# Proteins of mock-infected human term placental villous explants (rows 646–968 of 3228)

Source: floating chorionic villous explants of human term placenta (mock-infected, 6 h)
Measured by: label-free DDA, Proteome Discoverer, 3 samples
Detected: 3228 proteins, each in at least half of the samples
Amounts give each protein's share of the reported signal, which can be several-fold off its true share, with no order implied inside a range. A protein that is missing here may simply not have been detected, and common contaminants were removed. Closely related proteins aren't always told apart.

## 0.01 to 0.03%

| Symbol | Name |
| --- | --- |
| AARS1 | Alanine--tRNA ligase, cytoplasmic |
| ADAMTSL4 | ADAMTS-like protein 4 |
| ADH5 | Alcohol dehydrogenase class-3 |
| AGL | Glycogen debranching enzyme |
| AIFM1 | Apoptosis-inducing factor 1, mitochondrial |
| AOC3 | Amine oxidase [copper-containing] 3 |
| AP1B1 | AP-1 complex subunit beta-1 |
| ARHGAP1 | Rho GTPase-activating protein 1 |
| ARL8B | ADP-ribosylation factor-like protein 8B |
| ARPC3 | Actin-related protein 2/3 complex subunit 3 |
| ARPC5 | Actin-related protein 2/3 complex subunit 5 |
| ATP1B3 | Sodium/potassium-transporting ATPase subunit beta-3 |
| ATP5PF | ATP synthase peripheral stalk subunit F6, mitochondrial |
| ATXN2 | Ataxin-2 |
| CA2 | Carbonic anhydrase 2 |
| CAMK2G | Calcium/calmodulin-dependent protein kinase type II subunit gamma |
| CAPN1 | Calpain-1 catalytic subunit |
| CAPN2 | Calpain-2 catalytic subunit |
| CAPNS1 | Calpain small subunit 1 |
| CAPZA2 | F-actin-capping protein subunit alpha-2 |
| CAVIN3 | Caveolae-associated protein 3 |
| CD163 | Scavenger receptor cysteine-rich type 1 protein M130 |
| CDC5L | Cell division cycle 5-like protein |
| CHCHD2P9 | Putative coiled-coil-helix-coiled-coil-helix domain-containing protein CHCHD2P9, mitochondrial |
| CLIC4 | Chloride intracellular channel protein 4 |
| CNDP2 | Cytosolic non-specific dipeptidase |
| COL4A1 | Collagen alpha-1(IV) chain |
| COL4A2 | Collagen alpha-2(IV) chain |
| COMT | Catechol O-methyltransferase |
| CORO1B | Coronin-1B |
| COX6B1 | Cytochrome c oxidase subunit 6B1 |
| CRYAB | Alpha-crystallin B chain |
| CTSC | Dipeptidyl peptidase 1 |
| CYC1 | Cytochrome c1, heme protein, mitochondrial |
| CYCS | Cytochrome c |
| DCTN1 | Dynactin subunit 1 |
| DCTN2 | Dynactin subunit 2 |
| DCXR | L-xylulose reductase |
| DDX5 | Probable ATP-dependent RNA helicase DDX5 |
| DNAJA1 | DnaJ homolog subfamily A member 1 |
| DNAJC13 | DnaJ homolog subfamily C member 13 |
| DSG2 | Desmoglein-2 |
| DSTN | Destrin |
| DYNLL1 | Dynein light chain 1, cytoplasmic |
| ECI1 | Enoyl-CoA delta isomerase 1, mitochondrial |
| EEA1 | Early endosome antigen 1 |
| EFTUD2 | 116 kDa U5 small nuclear ribonucleoprotein component |
| EIF3CL | Eukaryotic translation initiation factor 3 subunit C-like protein |
| EPPK1 | Epiplakin |
| EPRS1 | Bifunctional glutamate/proline--tRNA ligase |
| ESD | S-formylglutathione hydrolase |
| ESYT1 | Extended synaptotagmin-1 |
| ETFDH | Electron transfer flavoprotein-ubiquinone oxidoreductase, mitochondrial |
| FAM3C | Protein FAM3C |
| FBL | rRNA 2'-O-methyltransferase fibrillarin |
| FHL1 | Four and a half LIM domains protein 1 |
| FUBP1 | Far upstream element-binding protein 1 |
| GAA | Lysosomal alpha-glucosidase |
| GC | Vitamin D-binding protein |
| GLG1 | Golgi apparatus protein 1 |
| GNAS | Guanine nucleotide-binding protein G(s) subunit alpha isoforms XLas |
| GNB1 | Guanine nucleotide-binding protein G(I)/G(S)/G(T) subunit beta-1 |
| GPD2 | Glycerol-3-phosphate dehydrogenase, mitochondrial |
| GPX1 | Glutathione peroxidase 1 |
| GSR | Glutathione reductase, mitochondrial |
| H2AX | Histone H2AX |
| H3-3A | Histone H3.3 |
| HADH | Hydroxyacyl-coenzyme A dehydrogenase, mitochondrial |
| HBM | Hemoglobin subunit mu |
| HNRNPDL | Heterogeneous nuclear ribonucleoprotein D-like |
| HNRNPF | Heterogeneous nuclear ribonucleoprotein F |
| HNRNPUL1 | Heterogeneous nuclear ribonucleoprotein U-like protein 1 |
| HSD17B4 | Peroxisomal multifunctional enzyme type 2 |
| IARS2 | Isoleucine--tRNA ligase, mitochondrial |
| IGF2BP3 | Insulin-like growth factor 2 mRNA-binding protein 3 |
| ILF2 | Interleukin enhancer-binding factor 2 |
| INF2 | Inverted formin-2 |
| ISYNA1 | Inositol-3-phosphate synthase 1 |
| KHDRBS1 | KH domain-containing, RNA-binding, signal transduction-associated protein 1 |
| LCP1 | Plastin-2 |
| LEMD2 | LEM domain-containing protein 2 |
| MACF1 | Microtubule-actin cross-linking factor 1, isoforms 1/2/3/4/5 |
| MAPK1 | Mitogen-activated protein kinase 1 |
| MAPRE1 | Microtubule-associated protein RP/EB family member 1 |
| MBOAT7 | Membrane-bound acylglycerophosphatidylinositol O-acyltransferase MBOAT7 |
| MVP | Major vault protein |
| NAMPT | Nicotinamide phosphoribosyltransferase |
| NDUFA9 | NADH dehydrogenase [ubiquinone] 1 alpha subcomplex subunit 9, mitochondrial |
| NDUFB4 | NADH dehydrogenase [ubiquinone] 1 beta subcomplex subunit 4 |
| NOS3 | Nitric oxide synthase 3 |
| NSF | Vesicle-fusing ATPase |
| PARVA | Alpha-parvin |
| PCBP2 | Poly(rC)-binding protein 2 |
| PDLIM2 | PDZ and LIM domain protein 2 |
| PEBP1 | Phosphatidylethanolamine-binding protein 1 |
| PML | Protein PML |
| POSTN | Periostin |
| POTEF | POTE ankyrin domain family member F |
| PPA1 | Inorganic pyrophosphatase |
| PPP1CB | Serine/threonine-protein phosphatase PP1-beta catalytic subunit |
| PRKACA | cAMP-dependent protein kinase catalytic subunit alpha |
| PRPF40A | Pre-mRNA-processing factor 40 homolog A |
| PSMA1 | Proteasome subunit alpha type-1 |
| PSMA6 | Proteasome subunit alpha type-6 |
| PSMA7 | Proteasome subunit alpha type-7 |
| PSMC2 | 26S proteasome regulatory subunit 7 |
| PSMC3 | 26S proteasome regulatory subunit 6A |
| PSMC6 | 26S proteasome regulatory subunit 10B |
| PSMD1 | 26S proteasome non-ATPase regulatory subunit 1 |
| PSMD11 | 26S proteasome non-ATPase regulatory subunit 11 |
| PSMD3 | 26S proteasome non-ATPase regulatory subunit 3 |
| PSME1 | Proteasome activator complex subunit 1 |
| PSPC1 | Paraspeckle component 1 |
| RAB10 | Ras-related protein Rab-10 |
| RAB35 | Ras-related protein Rab-35 |
| RAB5C | Ras-related protein Rab-5C |
| RALB | Ras-related protein Ral-B |
| RALY | RNA-binding protein Raly |
| RASA1 | Ras GTPase-activating protein 1 |
| REEP5 | Receptor expression-enhancing protein 5 |
| RFTN1 | Raftlin |
| RPL13A | Large ribosomal subunit protein uL13 |
| RPS20 | Small ribosomal subunit protein uS10 |
| RPS23 | Small ribosomal subunit protein uS12 |
| RPS24 | Small ribosomal subunit protein eS24 |
| RPS27A | Ubiquitin-ribosomal protein eS31 fusion protein |
| RSU1 | Ras suppressor protein 1 |
| RTN4 | Reticulon-4 |
| RTRAF | RNA transcription, translation and transport factor protein |
| SAFB | Scaffold attachment factor B1 |
| SAMHD1 | Deoxynucleoside triphosphate triphosphohydrolase SAMHD1 |
| SEC23A | Protein transport protein Sec23A |
| SF3B1 | Splicing factor 3B subunit 1 |
| SFXN3 | Sideroflexin-3 |
| SHMT2 | Serine hydroxymethyltransferase, mitochondrial |
| SMARCC2 | SWI/SNF complex subunit SMARCC2 |
| SMC3 | Structural maintenance of chromosomes protein 3 |
| SNRPD2 | Small nuclear ribonucleoprotein Sm D2 |
| SNRPG | Small nuclear ribonucleoprotein G |
| SNX2 | Sorting nexin-2 |
| SNX3 | Sorting nexin-3 |
| SORBS1 | Sorbin and SH3 domain-containing protein 1 |
| SRI | Sorcin |
| SRPK3 | SRSF protein kinase 3 |
| SRRT | Serrate RNA effector molecule homolog |
| SSB | Lupus La protein |
| ST13 | Hsc70-interacting protein |
| STIP1 | Stress-induced-phosphoprotein 1 |
| SUCLA2 | Succinate--CoA ligase [ADP-forming] subunit beta, mitochondrial |
| SYNE2 | Nesprin-2 |
| TCAF1 | TRPM8 channel-associated factor 1 |
| TFAM | Transcription factor A, mitochondrial |
| TFPI2 | Tissue factor pathway inhibitor 2 |
| TMED9 | Transmembrane emp24 domain-containing protein 9 |
| TMPO | Lamina-associated polypeptide 2, isoforms beta/gamma |
| TNKS1BP1 | 182 kDa tankyrase-1-binding protein |
| TNPO1 | Transportin-1 |
| TNS3 | Tensin-3 |
| TPP2 | Tripeptidyl-peptidase 2 |
| TPT1 | Translationally-controlled tumor protein |
| TRA2B | Transformer-2 protein homolog beta |
| TRAPPC3 | Trafficking protein particle complex subunit 3 |
| TUBB2A | Tubulin beta-2A chain |
| U2AF1 | Splicing factor U2AF 35 kDa subunit |
| UQCRB | Cytochrome b-c1 complex subunit 7 |
| UQCRH | Cytochrome b-c1 complex subunit 6, mitochondrial |
| USO1 | General vesicular transport factor p115 |
| VDAC2 | Non-selective voltage-gated ion channel VDAC2 |
| YWHAG | 14-3-3 protein gamma |
| ZYX | Zyxin |

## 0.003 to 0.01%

| Gene | Description |
| --- | --- |
| ABHD12 | Lysophosphatidylserine lipase ABHD12 |
| ADAM12 | Disintegrin and metalloproteinase domain-containing protein 12 |
| AHCY | Adenosylhomocysteinase |
| ALYREF | THO complex subunit 4 |
| AMOT | Angiomotin |
| AMOTL1 | Angiomotin-like protein 1 |
| ANO6 | Anoctamin-6 |
| ANP32B | Acidic leucine-rich nuclear phosphoprotein 32 family member B |
| AP2S1 | AP-2 complex subunit sigma |
| APOOL | MICOS complex subunit MIC27 |
| ARF4 | ADP-ribosylation factor 4 |
| ARPC4 | Actin-related protein 2/3 complex subunit 4 |
| ATIC | Bifunctional purine biosynthesis protein ATIC |
| ATL3 | Atlastin-3 |
| ATP5IF1 | ATPase inhibitor, mitochondrial |
| ATP5ME | ATP synthase F(0) complex subunit e, mitochondrial |
| ATP6V1A | V-type proton ATPase catalytic subunit A |
| B2M | Beta-2-microglobulin |
| BANF1 | Barrier-to-autointegration factor |
| BCAT2 | Branched-chain-amino-acid aminotransferase, mitochondrial |
| C3 | Complement C3 |
| CAND1 | Cullin-associated NEDD8-dissociated protein 1 |
| CAVIN2 | Caveolae-associated protein 2 |
| CBR1 | Carbonyl reductase [NADPH] 1 |
| CCDC47 | PAT complex subunit CCDC47 |
| CD151 | CD151 antigen |
| CD44 | CD44 antigen |
| CEP131 | Centrosomal protein of 131 kDa |
| CLPX | ATP-dependent clpX-like chaperone, mitochondrial |
| CLTB | Clathrin light chain B |
| CMAS | N-acylneuraminate cytidylyltransferase |
| COL5A2 | Collagen alpha-2(V) chain |
| CRAT | Carnitine O-acetyltransferase |
| CYFIP1 | Cytoplasmic FMR1-interacting protein 1 |
| DAG1 | Dystroglycan 1 |
| DDB1 | DNA damage-binding protein 1 |
| EIF2S3 | Eukaryotic translation initiation factor 2 subunit 3 |
| EIF3D | Eukaryotic translation initiation factor 3 subunit D |
| EIF3I | Eukaryotic translation initiation factor 3 subunit I |
| EIF3L | Eukaryotic translation initiation factor 3 subunit L |
| EIF4A3 | Eukaryotic initiation factor 4A-III |
| EIF4H | Eukaryotic translation initiation factor 4H |
| ELAVL1 | ELAV-like protein 1 |
| EMC1 | ER membrane protein complex subunit 1 |
| ERLEC1 | Endoplasmic reticulum lectin 1 |
| ERP29 | Endoplasmic reticulum resident protein 29 |
| EXOC5 | Exocyst complex component 5 |
| F2 | Prothrombin |
| FABP4 | Fatty acid-binding protein, adipocyte |
| FBLN2 | Fibulin-2 |
| FBLN5 | Fibulin-5 |
| FLOT1 | Flotillin-1 |
| FLOT2 | Flotillin-2 |
| FUBP3 | Far upstream element-binding protein 3 |
| GFPT1 | Glutamine--fructose-6-phosphate aminotransferase [isomerizing] 1 |
| GNA11 | Guanine nucleotide-binding protein subunit alpha-11 |
| GRHPR | Glyoxylate reductase/hydroxypyruvate reductase |
| HCLS1 | Hematopoietic lineage cell-specific protein |
| HDAC2 | Histone deacetylase 2 |
| HINT1 | Adenosine 5'-monophosphoramidase HINT1 |
| HMGN2 | Non-histone chromosomal protein HMG-17 |
| HNRNPH2 | Heterogeneous nuclear ribonucleoprotein H2 |
| HSD17B1 | 17-beta-hydroxysteroid dehydrogenase type 1 |
| HSD17B12 | Very-long-chain 3-oxoacyl-CoA reductase |
| IGKC | Immunoglobulin kappa constant |
| IKBIP | Inhibitor of nuclear factor kappa-B kinase-interacting protein |
| IMPDH2 | Inosine-5'-monophosphate dehydrogenase 2 |
| ITIH2 | Inter-alpha-trypsin inhibitor heavy chain H2 |
| KGD4 | Alpha-ketoglutarate dehydrogenase component 4 |
| LMCD1 | LIM and cysteine-rich domains protein 1 |
| MAGEB16 | Melanoma-associated antigen B16 |
| MAPK3 | Mitogen-activated protein kinase 3 |
| MARCKS | Myristoylated alanine-rich C-kinase substrate |
| MCRIP1 | Mapk-regulated corepressor-interacting protein 1 |
| MED24 | Mediator of RNA polymerase II transcription subunit 24 |
| MPP1 | 55 kDa erythrocyte membrane protein |
| MYL9 | Myosin regulatory light polypeptide 9 |
| NAP1L4 | Nucleosome assembly protein 1-like 4 |
| NAPA | Alpha-soluble NSF attachment protein |
| NAPG | Gamma-soluble NSF attachment protein |
| NCKAP1 | Nck-associated protein 1 |
| NDUFA4 | Cytochrome c oxidase subunit NDUFA4 |
| NDUFS3 | NADH dehydrogenase [ubiquinone] iron-sulfur protein 3, mitochondrial |
| NIPSNAP2 | Protein NipSnap homolog 2 |
| NNT | NAD(P) transhydrogenase, mitochondrial |
| NOMO2 | BOS complex subunit NOMO2 |
| NT5E | 5'-nucleotidase |
| NUP155 | Nuclear pore complex protein Nup155 |
| NUP205 | Nuclear pore complex protein Nup205 |
| PACSIN2 | Protein kinase C and casein kinase substrate in neurons protein 2 |
| PAPPA | Pappalysin-1 |
| PGD | 6-phosphogluconate dehydrogenase, decarboxylating |
| PGRMC1 | Membrane-associated progesterone receptor component 1 |
| PLGRKT | Plasminogen receptor (KT) |
| PNP | Purine nucleoside phosphorylase |
| PPP2CA | Serine/threonine-protein phosphatase 2A catalytic subunit alpha isoform |
| PRKAR2A | cAMP-dependent protein kinase type II-alpha regulatory subunit |
| PRPF4 | U4/U6 small nuclear ribonucleoprotein Prp4 |
| PSG4 | Pregnancy-specific beta-1-glycoprotein 4 |
| PSMA2 | Proteasome subunit alpha type-2 |
| PSMA3 | Proteasome subunit alpha type-3 |
| PSMA4 | Proteasome subunit alpha type-4 |
| PSMA5 | Proteasome subunit alpha type-5 |
| PSMC1 | 26S proteasome regulatory subunit 4 |
| PSMD13 | 26S proteasome non-ATPase regulatory subunit 13 |
| PSMD7 | 26S proteasome non-ATPase regulatory subunit 7 |
| PTMS | Parathymosin |
| RAB21 | Ras-related protein Rab-21 |
| RAB6A | Ras-related protein Rab-6A |
| RANGAP1 | Ran GTPase-activating protein 1 |
| RARS1 | Arginine--tRNA ligase, cytoplasmic |
| RPL29 | Large ribosomal subunit protein eL29 |
| RPL36A | Large ribosomal subunit protein eL42 |
| RPS10 | Small ribosomal subunit protein eS10 |
| RPS17 | Small ribosomal subunit protein eS17 |
| RUVBL1 | RuvB-like 1 |
| S100A8 | Protein S100-A8 |
| SACM1L | Phosphatidylinositol-3-phosphatase SAC1 |
| SDHB | Succinate dehydrogenase [ubiquinone] iron-sulfur subunit, mitochondrial |
| SEC11A | Signal peptidase complex catalytic subunit SEC11A |
| SEC13 | Protein SEC13 homolog |
| SELENBP1 | Methanethiol oxidase |
| SERPINB6 | Serpin B6 |
| SERPINF2 | Alpha-2-antiplasmin |
| SF3A3 | Splicing factor 3A subunit 3 |
| SF3B2 | Splicing factor 3B subunit 2 |
| SKIC8 | Superkiller complex protein 8 |
| SNCA | Alpha-synuclein |
| SNX1 | Sorting nexin-1 |
| SORBS2 | Sorbin and SH3 domain-containing protein 2 |
| SP140L | Nuclear body protein SP140-like protein |
| SPCS3 | Signal peptidase complex subunit 3 |
| SPTLC1 | Serine palmitoyltransferase 1 |
| SRSF9 | Serine/arginine-rich splicing factor 9 |
| SSR4 | Translocon-associated protein subunit delta |
| STIM1 | Stromal interaction molecule 1 |
| TGFB1I1 | Transforming growth factor beta-1-induced transcript 1 protein |
| THY1 | Thy-1 membrane glycoprotein |
| TM9SF3 | Transmembrane 9 superfamily member 3 |
| TMED4 | Transmembrane emp24 domain-containing protein 4 |
| TMEM109 | Voltage-gated monoatomic cation channel TMEM109 |
| TMEM214 | Transmembrane protein 214 |
| TOR1AIP1 | Torsin-1A-interacting protein 1 |
| TRIM25 | E3 ubiquitin/ISG15 ligase TRIM25 |
| TUBA1C | Tubulin alpha-1C chain |
| TUBB4A | Tubulin beta-4A chain |
| TXNRD1 | Thioredoxin reductase 1, cytoplasmic |
| UTRN | Utrophin |
| VASP | Vasodilator-stimulated phosphoprotein |
| VPS28 | Vacuolar protein sorting-associated protein 28 homolog |
| XPO1 | Exportin-1 |
| YWHAH | 14-3-3 protein eta |
| ZNF185 | Zinc finger protein 185 |